**Pseudomonas putida PP_0693 – Chromosome partitioning protein ParA [Q88Q05]**

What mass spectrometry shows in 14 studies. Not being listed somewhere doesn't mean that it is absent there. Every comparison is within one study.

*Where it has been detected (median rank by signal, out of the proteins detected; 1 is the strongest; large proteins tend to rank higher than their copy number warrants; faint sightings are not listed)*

cultured cells [no. 680 of 2000 (14 studies, middle half 560 to 910)]

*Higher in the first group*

p-coumarate added to D-alanine and L-malate vs D-alanine and L-malate alone — engineered Pseudomonas putida KT2440 strain grown in M9 minimal medium — 2.5× (n=3)

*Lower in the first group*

fleQ deletion vs parent strain — engineered Pseudomonas putida KT2440 strain 2162 cells — 2.4× (n=4)
gacA deletion vs parent strain — engineered Pseudomonas putida KT2440 strain 2162 cells — 4× (n=4)
24 h vs 8 h in deepwell plates — Pseudomonas putida KT2440 engineered strain 2595 — 12× (n=3)
48 h vs 8 h in deepwell plates — Pseudomonas putida KT2440 engineered strain 2595 — 18× (n=3)
24 h vs 8 h in tubes — Pseudomonas putida KT2440 engineered strain 2595 — 2.9× (n=3)
48 h vs 8 h in tubes — Pseudomonas putida KT2440 engineered strain 2595 — 25× (n=3)
CRISPRi PP_0368+PP_0528+PP_0812 vs control strain — Pseudomonas putida KT2440 CRISPRi strains engineered for isoprenol production — 2.7× (n=3)
CRISPRi PP_0368+PP_0812+PP_0813+PP_0815 vs control strain — Pseudomonas putida KT2440 CRISPRi strains engineered for isoprenol production — 2.6× (n=3)
CRISPRi PP_0751+PP_4191 vs control strain — Pseudomonas putida KT2440 CRISPRi strains engineered for isoprenol production — 3.6× (n=3)
CRISPRi PP_0813+PP_0814+PP_0815 vs control strain — Pseudomonas putida KT2440 CRISPRi strains engineered for isoprenol production — 2.2× (n=3)
CRISPRi PP_0814+PP_0815+PP_1506 vs control strain — Pseudomonas putida KT2440 CRISPRi strains engineered for isoprenol production — 1.8× (n=3)

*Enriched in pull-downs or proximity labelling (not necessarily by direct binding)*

PQQ2 probe vs native PQQ — Pseudomonas putida KT2440 cells labeled in situ and enriched on streptavidin — 2.1× (n=4)